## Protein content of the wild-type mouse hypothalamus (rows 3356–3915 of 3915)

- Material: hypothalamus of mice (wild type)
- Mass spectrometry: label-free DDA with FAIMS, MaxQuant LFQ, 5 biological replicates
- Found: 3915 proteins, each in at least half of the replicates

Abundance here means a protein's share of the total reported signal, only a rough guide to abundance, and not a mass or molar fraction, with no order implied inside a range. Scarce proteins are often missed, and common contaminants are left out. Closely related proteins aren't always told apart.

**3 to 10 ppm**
- 5730455P16Rik
- Aasdhppt
- Aass
- Aatk
- Abcf1
- Abcf3
- Abhd4
- Acbd5
- Ache
- Acsl4
- Adcy8
- Adgrl2
- Agfg2
- Aifm2
- Akap9
- Akt3
- Alg11
- Alpl
- Anapc1
- Anapc5
- Ankib1
- Ankrd13a
- Ano8
- Anxa11
- Api5
- Arfgap3
- Arhgap17
- Arhgef6
- Arid1a
- Arl10
- Armc1
- Armcx3
- Arpc1b
- Arrb2
- Arvcf
- Asphd2
- Babam1
- Bag3
- Bbs1
- Bcap29
- Bhmt
- Bltp3b
- Bmerb1
- Bmpr2
- Bnip3
- Bod1
- Borcs6
- Bsdc1
- C1qc
- C4b
- Cacnb3
- Cacng2
- Calcoco1
- Capn1
- Capn7
- Carmil1
- Cars2
- Ccdc50
- Ccdc51
- Ccdc85a
- Ccdc88a
- Ccz1
- Cd2ap
- Cdk16
- Cdkl5
- Cep41
- Cfb
- Chchd2
- Chn1
- Ciao1
- Clip3
- Clns1a
- Clstn3
- Cmc2
- Cnksr2
- Cnnm1
- Cnnm3
- Cog4
- Commd7
- Cpeb3
- Cpped1
- Crabp1
- Crh
- Crppa
- Crtc1
- Cstf1
- Cstf2
- Cstf3
- Ctbp2
- Cuedc2
- Custos
- Cyp4x1
- Dbh
- Dcps
- Dctn5
- Ddx23
- Dennd10
- Dennd4b
- Dgat1
- Dgkz
- Dhps
- Dhrs11
- Dhrs13
- Dhx30
- Dner
- Dock1
- Dock4
- Drg1
- Ece1
- Ecsit
- Edil3
- Eefsec
- Efr3a
- Elapor2
- Elfn1
- Emc4
- Entpd3
- Epb41l4b
- Epg5
- Epha4
- Eps15
- Fam107a
- Fam120b
- Fam168a
- Fam20b
- Fam219a
- Fam98c
- Fbxl20
- Ferry3
- Fhit
- Fmo1
- Fndc3a
- Fnta
- Foxred1
- Fxr1
- Gab1
- Gabrg2
- Gba1
- Gipc1
- Glmn
- Glyr1
- Golga1
- Gopc
- Gpld1
- Gprin3
- Grin2d
- Gtf2f2
- Gyg1
- Hapln3
- Hccs
- Hcn1
- Hdac5
- Hdhd5
- Hemk2
- Hmg20a
- Hmgb3
- Hmgcs2
- Hmgn5
- Hspbp1
- Htatsf1
- Icam5
- Ids
- Ifit3
- Ighg2b
- Ik
- Ildr2
- Inpp4b
- Insr
- Irf3
- Itga3
- Itga6
- Jakmip3
- Kcna3
- Kcnip4/Kcnip1
- Kiaa0319l
- Kpna1
- Ksr1
- Lama4
- Larp6
- Larp7
- Letmd1
- Lmbrd2
- Lrrtm1
- Lrsam1
- Lysmd1
- Maea
- Magee1
- Map3k4
- Map4k3
- Map9
- Mark3
- Matk
- Memo1
- Mfsd6
- Mib1
- Mical1
- Mindy2
- Mios
- Mipep
- Mob1a/Mob1b
- Mrpl1
- Mrpl13
- Mrpl3
- Mrpl39
- Mrpl42
- Mrpl45
- Mrpl55
- Mrpl58
- Mrpl9
- Mrps22
- Mrps5
- Mrps7
- Mta3
- Mtmr6
- Mvp
- Mycbp
- Myl6b
- Naa35
- Naa38
- Naa50
- Naaa
- Nars2
- Nat8l
- Nbas
- Nck1
- Ncoa5
- Ndufaf6
- Ndufaf7
- Nell2
- Ngly1
- Nhlrc2
- Nlgn4l
- Nptx2
- Nrbp2
- Nsun2
- Nt5c1a
- Nudt18
- Nup133
- Nup155
- Nxn
- Osbpl10
- P2rx7
- P2ry12
- Pacs2
- Pacsin3
- Pak5
- Parva
- Pbxip1
- Pds5b
- Pex1
- Pex11b
- Pex19
- Pfkfb2
- Pgam2
- Pgam5
- Phkg2
- Phldb1
- Pigk
- Pigt
- Pir
- Plekha5
- Plxna3
- Poldip3
- Polr2m
- Ppp2r2c
- Ppp6r1
- Prelp
- Prkag1
- Prkci/Prkcz
- Prmt8
- Prpf4
- Psmg1
- Ptk7
- Ptprt
- Pum1
- Splicing factor C9orf78 homolog (Q3TQI7)
- Rab1b
- Rab24
- Rab28
- Rab34
- Rabggtb
- Raph1
- Rbm10
- Rer1
- Retreg2
- Rilpl1
- Rimbp2
- Rin1
- Rnf31
- Rnf40
- Robo1
- Rock1
- Rprd1b
- Rragb
- Rras
- Rras2
- Rufy2
- Sacs
- Samd14
- Sdc3
- Sdf2l1
- Sdk2
- Sec11a
- Sec23b
- Sel1l
- Selenof
- Sfxn4
- Sh2b1
- Sipa1l2
- Skic2
- Slc20a1
- Slc25a42
- Slc29a1
- Slc6a5
- Smad4
- Smpdl3b
- Snrnp40
- Snrpb2
- Snx15
- Snx7
- Spock1
- Spta1
- Srsf11
- St8sia3
- Strbp
- Stx8
- Sub1
- Surf1
- Svop
- Synpr
- Syt12
- Tamm41
- Tango2
- Tbc1d13
- Tbc1d15
- Tbc1d5
- Tbc1d7
- Tbc1d9b
- Tbl1x
- Tcaf1
- Tcof1
- Tgoln1/Tgoln2
- Thoc3
- Thsd7a
- Thumpd3
- Tkfc
- Tmcc1
- Tmed2
- Tmppe
- Tnfaip8l3
- Tox2
- Tra2a
- Trappc14
- Trappc2l
- Trim46
- Trmu
- Tsc22d4
- Ttc39c
- Ttc9b
- Ttpal
- Tubgcp3
- Txndc9
- U2surp
- Uap1
- Ube4b
- Ubqln4
- Ubtf
- Uckl1
- Umps
- Usp35
- Vars2
- Vasp
- Vps25
- Vps8
- Vtn
- Wac
- Wdr20
- Xrn2
- Yif1b
- Yipf5
- Yme1l1
- Zc3h7b
- Zfr2
- Zzef1

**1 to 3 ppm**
- 1700025G04Rik
- Abcb10
- Adcy2
- Adcy3
- Adh1
- Adnp
- Agps
- Alg9
- Ankrd17
- Ankrd28
- Armh3
- Astn2
- Atg2a
- Atrn
- Baz1b
- Bbs5
- Bbs7
- Bid
- Bltp3a
- Brix1
- Cdh11
- Cdk11b
- Cdkn2aip
- Cert1
- Cgn
- Chtop
- Clcc1
- Cnnm2
- Cnst
- Cog2
- Commd9
- Cpsf2
- Crbn
- Crhbp
- Crlf3
- Ctnnbl1
- Cyp51a1
- Czib
- Dhx36
- Dmxl1
- Dpy19l1
- Ears2
- Ehbp1
- Endog
- Enpp2
- Exosc4
- Exosc7
- Fam117b
- Fam184a
- Fchsd2
- Fgfr3
- Fhip2a
- Flrt3
- Fmr1
- Gale
- Gatad2b
- Gatb
- Gigyf1
- Gigyf2
- Gjb1
- Gpc3
- Gpc6
- Gpr101
- Gria4
- Grik3
- Grip1
- Grsf1
- Gspt2
- Gstt2
- H2-D1/H2-Q9/H2-Q8/…
- Hars2
- Hmgb2
- Ikbkg
- Il6st
- Inhca
- Inpp5e
- Ints3
- Ip6k1
- Ipo11
- Josd2
- Jpt2
- Kcnc3
- Kiaa1549
- Lactb2
- Lage3
- Lgi4
- Lgmn
- Lrfn1
- Lrrfip1
- Lrrn1
- Lsm14b
- Lyrm9
- Magi3
- Manba
- Mfsd4a
- Mkrn2
- Mrpl16
- Mrpl22
- Mrpl47
- Mrps35
- Mtrf1l
- Myo1b
- Myo1c
- Ndn
- Necab1
- Nfat5
- Nup210
- Olfm2
- Ophn1
- Oxnad1
- Parp1
- Pcna
- Pdgfrb
- Pik3cb
- Pikfyve
- Pitpnm3
- Plin4
- Pmm2
- Pon1
- Ppp1r13b
- Prickle2
- Prkab2
- Prpf3
- Ptcd3
- Rabepk
- Ranbp10
- Rapgef1
- Ric8b
- Rmc1
- Rpap3
- Rps6ka1/Rps6ka3
- Rps6ka5
- Rps6kc1
- Rrm2b
- Scaf8
- Scly
- Sgpl1
- Sh2d5
- Shisa7
- Slc25a14
- Slit1
- Smchd1
- Snw1
- Snx19
- Sorl1
- Spg7
- Spryd4
- Stim2
- Stk4
- Stx3
- Synm
- Tbc1d10a
- Tbck
- Tbl2
- Tex264
- Tfip11
- Tmem245
- Tnc
- Tram1l1
- Trip11
- Tsc22d3
- Ttl
- Tub
- Tusc3
- Ubac1
- Unc119
- Unk
- Vps26c
- Vps36
- Wdr91
- Wwp1
- Yars2
- Ybx1
- Zmym3
- Znf330

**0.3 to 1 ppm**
- Cpsf1